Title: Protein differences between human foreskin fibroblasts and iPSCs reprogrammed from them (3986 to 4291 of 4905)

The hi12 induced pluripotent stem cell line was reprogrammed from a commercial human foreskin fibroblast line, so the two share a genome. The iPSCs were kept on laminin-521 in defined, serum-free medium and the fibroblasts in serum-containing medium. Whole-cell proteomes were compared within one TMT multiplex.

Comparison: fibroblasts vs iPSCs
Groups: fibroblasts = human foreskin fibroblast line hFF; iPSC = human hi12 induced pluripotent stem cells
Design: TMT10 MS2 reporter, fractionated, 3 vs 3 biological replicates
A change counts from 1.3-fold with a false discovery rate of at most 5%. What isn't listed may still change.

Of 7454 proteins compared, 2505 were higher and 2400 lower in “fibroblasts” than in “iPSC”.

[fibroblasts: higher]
RPN1, Dolichyl-diphosphooligosaccharide--protein glycosyltransferase subunit 1; 1.6x, 3/3 agree
SCAMP2, Secretory carrier-associated membrane protein 2; 1.6x, 3/3 agree
PLXNA1, Plexin-A1; 1.6x, 3/3 agree
SSR4, Translocon-associated protein subunit delta; 1.6x, 3/3 agree
IPO13, Importin-13; 1.6x, 3/3 agree
PPP1CA, Serine/threonine-protein phosphatase PP1-alpha catalytic subunit; 1.6x, 3/3 agree
SEC63, Translocation protein SEC63 homolog; 1.6x, 3/3 agree
SPC25, Kinetochore protein Spc25; 1.6x, 3/3 agree
FBXO3, F-box only protein 3; 1.6x, 3/3 agree
EPHA2, Ephrin type-A receptor 2; 1.6x, 3/3 agree
GNAQ, Guanine nucleotide-binding protein G(q) subunit alpha; 1.6x, 3/3 agree
INPP5K, Inositol polyphosphate 5-phosphatase K; 1.6x, 3/3 agree
CCDC90B, Coiled-coil domain-containing protein 90B, mitochondrial; 1.6x, 3/3 agree
CCZ1/CCZ1B, Vacuolar fusion protein CCZ1 homolog; 1.6x, 3/3 agree
GHDC, GH3 domain-containing protein; 1.6x, 3/3 agree
TM9SF4, Transmembrane 9 superfamily member 4; 1.6x, 3/3 agree
PHPT1, 14 kDa phosphohistidine phosphatase; 1.6x, 3/3 agree
HLCS, Biotin--protein ligase; 1.6x, 3/3 agree
TRIM21, E3 ubiquitin-protein ligase TRIM21; 1.6x, 3/3 agree
TM9SF3, Transmembrane 9 superfamily member 3; 1.6x, 3/3 agree
RETREG3, Reticulophagy regulator 3; 1.6x, 3/3 agree
WDR45, WD repeat domain phosphoinositide-interacting protein 4; 1.6x, 3/3 agree
CFAP36, Cilia- and flagella-associated protein 36; 1.6x, 3/3 agree
SPTLC2, Serine palmitoyltransferase 2; 1.6x, 3/3 agree
BLOC1S1, Biogenesis of lysosome-related organelles complex 1 subunit 1; 1.6x, 3/3 agree
PXN, Paxillin; 1.6x, 3/3 agree
XPOT, Exportin-T; 1.6x, 3/3 agree
PLXNA3, Plexin-A3; 1.6x, 3/3 agree
LAMTOR2, Ragulator complex protein LAMTOR2; 1.6x, 3/3 agree
C2orf76, UPF0538 protein C2orf76; 1.6x, 3/3 agree
PPP1R21, Protein phosphatase 1 regulatory subunit 21; 1.6x, 3/3 agree
SKIC2, Superkiller complex protein 2; 1.6x, 3/3 agree
TMED4, Transmembrane emp24 domain-containing protein 4; 1.6x, 3/3 agree
TOR1AIP1, Torsin-1A-interacting protein 1; 1.6x, 3/3 agree
SIPA1L1, Signal-induced proliferation-associated 1-like protein 1; 1.6x, 3/3 agree
ARF5, ADP-ribosylation factor 5; 1.6x, 3/3 agree
AKAP10, A-kinase anchor protein 10, mitochondrial; 1.6x, 3/3 agree
MINK1, Misshapen-like kinase 1; 1.6x, 3/3 agree
MAP4K5, Mitogen-activated protein kinase kinase kinase kinase 5; 1.6x, 3/3 agree
AEBP2, Zinc finger protein AEBP2; 1.6x, 3/3 agree
CUL2, Cullin-2; 1.6x, 3/3 agree
RNF13, E3 ubiquitin-protein ligase RNF13; 1.6x, 3/3 agree
SRM, Spermidine synthase; 1.6x, 3/3 agree
ZC3HAV1L, Zinc finger CCCH-type antiviral protein 1-like; 1.6x, 3/3 agree
XPNPEP1, Xaa-Pro aminopeptidase 1; 1.6x, 3/3 agree
MYO6, Unconventional myosin-VI; 1.6x, 3/3 agree
PRTFDC1, Phosphoribosyltransferase domain-containing protein 1; 1.6x, 3/3 agree
PNPLA6, Patatin-like phospholipase domain-containing protein 6; 1.6x, 3/3 agree
MYCBP2, E3 ubiquitin-protein ligase MYCBP2; 1.6x, 3/3 agree
SNX12, Sorting nexin-12; 1.6x, 3/3 agree
PCYT1A, Choline-phosphate cytidylyltransferase A; 1.6x, 3/3 agree
SEC16A, Protein transport protein Sec16A; 1.6x, 3/3 agree
HSPA2, Heat shock-related 70 kDa protein 2; 1.6x, 3/3 agree
RINT1, RAD50-interacting protein 1; 1.6x, 3/3 agree
CEP97, Centrosomal protein of 97 kDa; 1.6x, 3/3 agree
HPS5, BLOC-2 complex member HPS5; 1.6x, 3/3 agree
IMPA1, Inositol monophosphatase 1; 1.6x, 3/3 agree
LACTB2, Endoribonuclease LACTB2; 1.6x, 3/3 agree
GPX4, Phospholipid hydroperoxide glutathione peroxidase GPX4; 1.6x, 3/3 agree
GNPDA1, Glucosamine-6-phosphate deaminase 1; 1.6x, 3/3 agree
DENND5A, DENN domain-containing protein 5A; 1.6x, 3/3 agree
DIS3L2, DIS3-like exonuclease 2; 1.6x, 3/3 agree
PLEKHF1, Pleckstrin homology domain-containing family F member 1; 1.6x, 3/3 agree
FAM50A, Protein FAM50A; 1.6x, 3/3 agree
PPP1R14B, Protein phosphatase 1 regulatory subunit 14B; 1.6x, 3/3 agree
STT3B, Dolichyl-diphosphooligosaccharide--protein glycosyltransferase subunit STT3B; 1.6x, 3/3 agree
RING1, E3 ubiquitin-protein ligase RING1; 1.6x, 3/3 agree
PITPNB, Phosphatidylinositol transfer protein beta isoform; 1.6x, 3/3 agree
PHKA2, Phosphorylase b kinase regulatory subunit alpha, liver isoform; 1.6x, 3/3 agree
PDPK1/PDPK2P, 3-phosphoinositide-dependent protein kinase 1; 1.6x, 3/3 agree
GOLGA5, Golgin subfamily A member 5; 1.6x, 3/3 agree
FOCAD, Focadhesin; 1.6x, 3/3 agree
WDR44, WD repeat-containing protein 44; 1.6x, 3/3 agree
AP4E1, AP-4 complex subunit epsilon-1; 1.6x, 3/3 agree
TBK1, Serine/threonine-protein kinase TBK1; 1.6x, 3/3 agree
PIP4K2A, Phosphatidylinositol 5-phosphate 4-kinase type-2 alpha; 1.5x, 3/3 agree
CZIB, CXXC motif containing zinc binding protein; 1.5x, 3/3 agree
STK11IP, Serine/threonine-protein kinase 11-interacting protein; 1.5x, 3/3 agree
TP53BP1, TP53-binding protein 1; 1.5x, 3/3 agree
CAMSAP2, Calmodulin-regulated spectrin-associated protein 2; 1.5x, 3/3 agree
NT5DC3, 5'-nucleotidase domain-containing protein 3; 1.5x, 3/3 agree
NDUFC2, NADH dehydrogenase [ubiquinone] 1 subunit C2; 1.5x, 3/3 agree
NEK1, Serine/threonine-protein kinase Nek1; 1.5x, 3/3 agree
SDHB, Succinate dehydrogenase [ubiquinone] iron-sulfur subunit, mitochondrial; 1.5x, 3/3 agree
GET3, ATPase GET3; 1.5x, 3/3 agree
MCCC1, Methylcrotonoyl-CoA carboxylase subunit alpha, mitochondrial; 1.5x, 3/3 agree
AHCYL1, S-adenosylhomocysteine hydrolase-like protein 1; 1.5x, 3/3 agree
DNAJB12, DnaJ homolog subfamily B member 12; 1.5x, 3/3 agree
ACOT8, Acyl-coenzyme A thioesterase 8; 1.5x, 3/3 agree
IRS1, Insulin receptor substrate 1; 1.5x, 3/3 agree
EXOC5, Exocyst complex component 5; 1.5x, 3/3 agree
EDIL3, EGF-like repeat and discoidin I-like domain-containing protein 3; 1.5x, 3/3 agree
PEF1, Peflin; 1.5x, 3/3 agree
CUL4A, Cullin-4A; 1.5x, 3/3 agree
PDCD6, Programmed cell death protein 6; 1.5x, 3/3 agree
AAMDC, Mth938 domain-containing protein; 1.5x, 3/3 agree
ODR4, Protein odr-4 homolog; 1.5x, 3/3 agree
C5orf24, UPF0461 protein C5orf24; 1.5x, 3/3 agree
SUN1, SUN domain-containing protein 1; 1.5x, 3/3 agree
SDHA, Succinate dehydrogenase [ubiquinone] flavoprotein subunit, mitochondrial; 1.5x, 3/3 agree
CHP1, Calcineurin B homologous protein 1; 1.5x, 3/3 agree
OVCA2, Esterase OVCA2; 1.5x, 3/3 agree
FBXW8, F-box/WD repeat-containing protein 8; 1.5x, 3/3 agree
ARK2N, Protein ARK2N; 1.5x, 3/3 agree
TTC38, Tetratricopeptide repeat protein 38; 1.5x, 3/3 agree
MRI1, Methylthioribose-1-phosphate isomerase; 1.5x, 3/3 agree
SLC38A7, Sodium-coupled neutral amino acid transporter 7; 1.5x, 3/3 agree
RPTOR, Regulatory-associated protein of mTOR; 1.5x, 3/3 agree
ATP13A3, Polyamine-transporting ATPase 13A3; 1.5x, 3/3 agree
STAMBPL1, AMSH-like protease; 1.5x, 3/3 agree
HEMK2, Methyltransferase HEMK2; 1.5x, 3/3 agree
NEMP1, Nuclear envelope integral membrane protein 1; 1.5x, 3/3 agree
MAGED1, Melanoma-associated antigen D1; 1.5x, 3/3 agree
SNX15, Sorting nexin-15; 1.5x, 3/3 agree
FECH, Ferrochelatase, mitochondrial; 1.5x, 3/3 agree
UBAP1, Ubiquitin-associated protein 1; 1.5x, 3/3 agree
LZTFL1, Leucine zipper transcription factor-like protein 1; 1.5x, 3/3 agree
IARS2, Isoleucine--tRNA ligase, mitochondrial; 1.5x, 3/3 agree
STK4, Serine/threonine-protein kinase 4; 1.5x, 3/3 agree
SNX7, Sorting nexin-7; 1.5x, 3/3 agree
TXLNA, Alpha-taxilin; 1.5x, 3/3 agree
AK2, Adenylate kinase 2, mitochondrial; 1.5x, 3/3 agree
HSPA5, Endoplasmic reticulum chaperone BiP; 1.5x, 3/3 agree
GAA, Lysosomal alpha-glucosidase; 1.5x, 3/3 agree
TNFAIP8, Tumor necrosis factor alpha-induced protein 8; 1.5x, 3/3 agree
ECI2, Enoyl-CoA delta isomerase 2; 1.5x, 3/3 agree
IFNGR1, Interferon gamma receptor 1; 1.5x, 3/3 agree
MEGF8, Multiple epidermal growth factor-like domains protein 8; 1.5x, 3/3 agree
GOLGA7, Golgin subfamily A member 7; 1.5x, 3/3 agree
SCYL1, N-terminal kinase-like protein; 1.5x, 3/3 agree
OS9, Protein OS-9; 1.5x, 3/3 agree
ATXN2, Ataxin-2; 1.5x, 3/3 agree
ATG2B, Autophagy-related protein 2 homolog B; 1.5x, 3/3 agree
TXNDC15, Thioredoxin domain-containing protein 15; 1.5x, 3/3 agree
SHKBP1, SH3KBP1-binding protein 1; 1.5x, 3/3 agree
RANBP6, Ran-binding protein 6; 1.5x, 3/3 agree
CANT1, Soluble calcium-activated nucleotidase 1; 1.5x, 3/3 agree
PRKCSH, Glucosidase 2 subunit beta; 1.5x, 3/3 agree
ARHGEF2, Rho guanine nucleotide exchange factor 2; 1.5x, 3/3 agree
TSPAN9, Tetraspanin-9; 1.5x, 3/3 agree
FIS1, Mitochondrial fission 1 protein; 1.5x, 3/3 agree
PRPSAP1, Phosphoribosyl pyrophosphate synthase-associated protein 1; 1.5x, 3/3 agree
KIF1C, Kinesin-like protein KIF1C; 1.5x, 3/3 agree
PI4K2B, Phosphatidylinositol 4-kinase type 2-beta; 1.5x, 3/3 agree
NFKBIE, NF-kappa-B inhibitor epsilon; 1.5x, 3/3 agree
TMLHE, Trimethyllysine dioxygenase, mitochondrial; 1.5x, 3/3 agree
PPME1, Protein phosphatase methylesterase 1; 1.5x, 3/3 agree
TUT7, Terminal uridylyltransferase 7; 1.5x, 3/3 agree
ENO2, Gamma-enolase; 1.5x, 3/3 agree
GMPR, GMP reductase 1; 1.5x, 3/3 agree
ACSF3, Malonate--CoA ligase ACSF3, mitochondrial; 1.5x, 3/3 agree
TCF25, Ribosome quality control complex subunit TCF25; 1.5x, 3/3 agree
TAOK1, Serine/threonine-protein kinase TAO1; 1.5x, 3/3 agree

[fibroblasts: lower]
STAU2, Double-stranded RNA-binding protein Staufen homolog 2; 1.5x, 3/3 agree
ZRANB2, Zinc finger Ran-binding domain-containing protein 2; 1.5x, 3/3 agree
FBXO22, F-box only protein 22; 1.5x, 3/3 agree
RPL7L1, Ribosomal protein uL30-like; 1.5x, 3/3 agree
TSR1, Pre-rRNA-processing protein TSR1 homolog; 1.5x, 3/3 agree
BMS1, Ribosome biogenesis protein BMS1 homolog; 1.5x, 3/3 agree
RRP7A/RRP7BP, Ribosomal RNA-processing protein 7 homolog A; 1.5x, 3/3 agree
NUSAP1, Nucleolar and spindle-associated protein 1; 1.5x, 3/3 agree
SMAP, Small acidic protein; 1.5x, 3/3 agree
CYBA, Cytochrome b-245 light chain; 1.5x, 3/3 agree
HAUS5, HAUS augmin-like complex subunit 5; 1.5x, 3/3 agree
LAMB2, Laminin subunit beta-2; 1.5x, 3/3 agree
WAPL, Wings apart-like protein homolog; 1.5x, 3/3 agree
DMAP1, DNA methyltransferase 1-associated protein 1; 1.5x, 3/3 agree
GRWD1, Glutamate-rich WD repeat-containing protein 1; 1.5x, 3/3 agree
RAN, GTP-binding nuclear protein Ran; 1.5x, 3/3 agree
CHMP1B, Charged multivesicular body protein 1b; 1.5x, 3/3 agree
SYNGR2, Synaptogyrin-2; 1.5x, 3/3 agree
CRNKL1, Crooked neck-like protein 1; 1.5x, 3/3 agree
BRCA1, Breast cancer type 1 susceptibility protein; 1.5x, 3/3 agree
CSE1L, Exportin-2; 1.5x, 3/3 agree
SNRPD1, Small nuclear ribonucleoprotein Sm D1; 1.5x, 3/3 agree
METTL15, 12S rRNA N(4)-cytidine methyltransferase METTL15; 1.4x, 3/3 agree
CELF2, CUGBP Elav-like family member 2; 1.4x, 3/3 agree
SETD1A, Histone-lysine N-methyltransferase SETD1A; 1.4x, 3/3 agree
ANAPC1, Anaphase-promoting complex subunit 1; 1.4x, 3/3 agree
DCP1B, mRNA-decapping enzyme 1B; 1.4x, 3/3 agree
EBNA1BP2, Probable rRNA-processing protein EBP2; 1.4x, 3/3 agree
TLK2, Serine/threonine-protein kinase tousled-like 2; 1.4x, 3/3 agree
CASP8AP2, CASP8-associated protein 2; 1.4x, 3/3 agree
PPHLN1, Periphilin 1; 1.4x, 3/3 agree
DEK, Protein DEK; 1.4x, 3/3 agree
TOE1, Target of EGR1 protein 1; 1.4x, 3/3 agree
RPF1, Ribosome production factor 1; 1.4x, 3/3 agree
TUFM, Elongation factor Tu, mitochondrial; 1.4x, 3/3 agree
OARD1, ADP-ribose glycohydrolase OARD1; 1.4x, 3/3 agree
THOC1, THO complex subunit 1; 1.4x, 3/3 agree
HCFC1, Host cell factor 1; 1.4x, 3/3 agree
SPATA33, Spermatogenesis-associated protein 33; 1.4x, 3/3 agree
POLD2, DNA polymerase delta subunit 2; 1.4x, 3/3 agree
RBM34, RNA-binding protein 34; 1.4x, 3/3 agree
SAMHD1, Deoxynucleoside triphosphate triphosphohydrolase SAMHD1; 1.4x, 3/3 agree
ZBTB33, Transcriptional regulator Kaiso; 1.4x, 3/3 agree
DBN1, Drebrin; 1.4x, 3/3 agree
RPS17, Small ribosomal subunit protein eS17; 1.4x, 3/3 agree
POMK, Protein O-mannose kinase; 1.4x, 3/3 agree
MED16, Mediator of RNA polymerase II transcription subunit 16; 1.4x, 3/3 agree
MRPL58, Large ribosomal subunit protein mL62; 1.4x, 3/3 agree
CHERP, Calcium homeostasis endoplasmic reticulum protein; 1.4x, 3/3 agree
SLIRP, SRA stem-loop-interacting RNA-binding protein, mitochondrial; 1.4x, 3/3 agree
TRIM11, E3 ubiquitin-protein ligase TRIM11; 1.4x, 3/3 agree
RPP40, Ribonuclease P protein subunit p40; 1.4x, 3/3 agree
MRPL3, Large ribosomal subunit protein uL3m; 1.4x, 3/3 agree
RBM15B, Putative RNA-binding protein 15B; 1.4x, 3/3 agree
SP3, Transcription factor Sp3; 1.4x, 3/3 agree
PSMG2, Proteasome assembly chaperone 2; 1.4x, 3/3 agree
BYSL, Bystin; 1.4x, 3/3 agree
PMPCA, Mitochondrial-processing peptidase subunit alpha; 1.4x, 3/3 agree
EFTUD2, 116 kDa U5 small nuclear ribonucleoprotein component; 1.4x, 3/3 agree
LTV1, Protein LTV1 homolog; 1.4x, 3/3 agree
SAP30BP, SAP30-binding protein; 1.4x, 3/3 agree
CSNK2B, Casein kinase II subunit beta; 1.4x, 3/3 agree
NOC3L, Nucleolar complex protein 3 homolog; 1.4x, 3/3 agree
ISCA1, Iron-sulfur cluster assembly 1 homolog, mitochondrial; 1.4x, 3/3 agree
PLCB3, 1-phosphatidylinositol 4,5-bisphosphate phosphodiesterase beta-3; 1.4x, 3/3 agree
RBBP5, Retinoblastoma-binding protein 5; 1.4x, 3/3 agree
RNF34, E3 ubiquitin-protein ligase RNF34; 1.4x, 3/3 agree
SSBP1, Single-stranded DNA-binding protein, mitochondrial; 1.4x, 3/3 agree
NUP37, Nucleoporin Nup37; 1.4x, 3/3 agree
TAF2, Transcription initiation factor TFIID subunit 2; 1.4x, 3/3 agree
TATDN1, Deoxyribonuclease TATDN1; 1.4x, 3/3 agree
LEMD3, Inner nuclear membrane protein Man1; 1.4x, 3/3 agree
SNRPG/SNRPGP15, Small nuclear ribonucleoprotein G; 1.4x, 3/3 agree
NUP93, Nuclear pore complex protein Nup93; 1.4x, 3/3 agree
RHBDD3, Rhomboid domain-containing protein 3; 1.4x, 3/3 agree
BCAS2, Pre-mRNA-splicing factor SPF27; 1.4x, 3/3 agree
FAM98B, Protein FAM98B; 1.4x, 3/3 agree
BBS4, BBSome complex member BBS4; 1.4x, 3/3 agree
TRA2B, Transformer-2 protein homolog beta; 1.4x, 3/3 agree
PEG10, Retrotransposon-derived protein PEG10; 1.4x, 3/3 agree
MRPL45, Large ribosomal subunit protein mL45; 1.4x, 3/3 agree
CHFR, E3 ubiquitin-protein ligase CHFR; 1.4x, 3/3 agree
RPL14, Large ribosomal subunit protein eL14; 1.4x, 3/3 agree
LRIG1, Leucine-rich repeats and immunoglobulin-like domains protein 1; 1.4x, 3/3 agree
CDK7, Cyclin-dependent kinase 7; 1.4x, 3/3 agree
ANP32E, Acidic leucine-rich nuclear phosphoprotein 32 family member E; 1.4x, 3/3 agree
POMP, Proteasome maturation protein; 1.4x, 3/3 agree
MAIP1, m-AAA protease-interacting protein 1, mitochondrial; 1.4x, 3/3 agree
R3HDM1, R3H domain-containing protein 1; 1.4x, 3/3 agree
METTL13, eEF1A lysine and N-terminal methyltransferase; 1.4x, 3/3 agree
CMSS1, Protein CMSS1; 1.4x, 3/3 agree
M0QYT0, RRM domain-containing protein; 1.4x, 3/3 agree
LENG8, Leukocyte receptor cluster member 8; 1.4x, 3/3 agree
SIN3B, Paired amphipathic helix protein Sin3b; 1.4x, 3/3 agree
GTF2E1, General transcription factor IIE subunit 1; 1.4x, 3/3 agree
AFAP1L2, Actin filament-associated protein 1-like 2; 1.4x, 3/3 agree
RPL29, Large ribosomal subunit protein eL29; 1.4x, 3/3 agree
RPL5, Large ribosomal subunit protein uL18; 1.4x, 3/3 agree
FRG1, Protein FRG1; 1.4x, 3/3 agree
GTF2F2, General transcription factor IIF subunit 2; 1.4x, 3/3 agree
CADM1, Cell adhesion molecule 1; 1.4x, 3/3 agree
PPP1R35, Protein phosphatase 1 regulatory subunit 35; 1.4x, 3/3 agree
FBL, rRNA 2'-O-methyltransferase fibrillarin; 1.4x, 3/3 agree
FBXO30, F-box only protein 30; 1.4x, 3/3 agree
SEH1L, Nucleoporin SEH1; 1.4x, 3/3 agree
ZC3H18, Zinc finger CCCH domain-containing protein 18; 1.4x, 3/3 agree
ARID1B, AT-rich interactive domain-containing protein 1B; 1.4x, 3/3 agree
SMC2, Structural maintenance of chromosomes protein 2; 1.4x, 3/3 agree
AGPAT4, 1-acyl-sn-glycerol-3-phosphate acyltransferase delta; 1.4x, 3/3 agree
NUDT11, Diphosphoinositol polyphosphate phosphohydrolase 3-beta; 1.4x, 3/3 agree
BOLA2, BolA-like protein 2; 1.4x, 3/3 agree
CNDP2, Cytosolic non-specific dipeptidase; 1.4x, 3/3 agree
TIMM44, Mitochondrial import inner membrane translocase subunit TIM44; 1.4x, 3/3 agree
UBTF, Nucleolar transcription factor 1; 1.4x, 3/3 agree
CLPB, Mitochondrial disaggregase; 1.4x, 3/3 agree
UPF2, Regulator of nonsense transcripts 2; 1.4x, 3/3 agree
IPO4, Importin-4; 1.4x, 3/3 agree
INTS6, Integrator complex subunit 6; 1.4x, 3/3 agree
SCAF1, Splicing factor, arginine/serine-rich 19; 1.4x, 3/3 agree
AFG2B, ATPase family gene 2 protein homolog B; 1.4x, 3/3 agree
OXNAD1, Oxidoreductase NAD-binding domain-containing protein 1; 1.4x, 3/3 agree
NDC80, Kinetochore protein NDC80 homolog; 1.4x, 3/3 agree
CFDP1, Craniofacial development protein 1; 1.4x, 3/3 agree
USP10, Ubiquitin carboxyl-terminal hydrolase 10; 1.4x, 3/3 agree
NAP1L1, Nucleosome assembly protein 1-like 1; 1.4x, 3/3 agree
SRRT, Serrate RNA effector molecule homolog; 1.4x, 3/3 agree
MED15, Mediator of RNA polymerase II transcription subunit 15; 1.4x, 3/3 agree
CHPF, Chondroitin sulfate synthase 2; 1.4x, 3/3 agree
ZNF830, Zinc finger protein 830; 1.4x, 3/3 agree
N4BP1, NEDD4-binding protein 1; 1.4x, 3/3 agree
NDUFA6, NADH dehydrogenase [ubiquinone] 1 alpha subcomplex subunit 6; 1.4x, 3/3 agree
PTCD1, Pentatricopeptide repeat-containing protein 1, mitochondrial; 1.4x, 3/3 agree
SENP3, Sentrin-specific protease 3; 1.4x, 3/3 agree
MAT2A, S-adenosylmethionine synthase isoform type-2; 1.4x, 3/3 agree
PHACTR4, Phosphatase and actin regulator 4; 1.4x, 3/3 agree
GABPB1, GA-binding protein subunit beta-1; 1.4x, 3/3 agree
BRIX1, Ribosome biogenesis protein BRX1 homolog; 1.4x, 3/3 agree
ZNRF2, E3 ubiquitin-protein ligase ZNRF2; 1.4x, 3/3 agree
CSTF3, Cleavage stimulation factor subunit 3; 1.4x, 3/3 agree
DAAM1, Disheveled-associated activator of morphogenesis 1; 1.4x, 3/3 agree
ZC3H13, Zinc finger CCCH domain-containing protein 13; 1.4x, 3/3 agree
OLFM2, Noelin-2; 1.4x, 3/3 agree
DHX9, ATP-dependent RNA helicase A; 1.4x, 3/3 agree
PLD2, Phospholipase D2; 1.4x, 3/3 agree
PLXNB1, Plexin-B1; 1.4x, 3/3 agree
POLR2B, DNA-directed RNA polymerase II subunit RPB2; 1.4x, 3/3 agree
MRPL50, Large ribosomal subunit protein mL50; 1.4x, 3/3 agree
CROCC, Rootletin; 1.4x, 3/3 agree
BAZ1A, Bromodomain adjacent to zinc finger domain protein 1A; 1.4x, 3/3 agree
BLTP3A, Bridge-like lipid transfer protein family member 3A; 1.4x, 3/3 agree
COPS7B, COP9 signalosome complex subunit 7b; 1.4x, 3/3 agree
NUP153, Nuclear pore complex protein Nup153; 1.4x, 3/3 agree
NELFB, Negative elongation factor B; 1.4x, 3/3 agree